Library-matched metabolites from pooled tissues of Kadsura longipedunculata

Kadsura longipedunculata is a woody climbing vine in the Schisandraceae family that is used in Chinese herbal medicine. Extracts from several of its tissues were combined and analysed by liquid chromatography with tandem mass spectrometry. Compounds were named by matching their fragmentation spectra to reference libraries, so only molecules represented in those libraries can appear.

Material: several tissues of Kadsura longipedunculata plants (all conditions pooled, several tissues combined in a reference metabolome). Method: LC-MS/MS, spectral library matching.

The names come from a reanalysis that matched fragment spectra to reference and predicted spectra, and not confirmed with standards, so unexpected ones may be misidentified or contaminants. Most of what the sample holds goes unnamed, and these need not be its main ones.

  3-O-Feruloylquinic acid
  5'-Methylthioadenosine
  Anthranilic acid
  Caffeoylquinic acid
  Chlorogenic acid
  Choline
  Epigallocatechin
  Glutamic acid
  Glutamine
  Pantothenic acid
  Phloretin
  Phosphocholine
  Pinocembrin
  Riboflavin
  Syringetin
  Xanthurenic acid

The matches are mostly primary metabolites (amino acids, choline and phosphocholine, pantothenic acid, riboflavin) plus phenylpropanoids and flavonoids such as chlorogenic and feruloylquinic acids, epigallocatechin, pinocembrin and syringetin. The dibenzocyclooctadiene lignans and triterpenoids this genus is known for are not among these matches, which probably reflects how poorly such specialised compounds are covered in public spectral libraries. Each name was identified in a single run, so isomers such as the different caffeoylquinic acids may not be told apart reliably.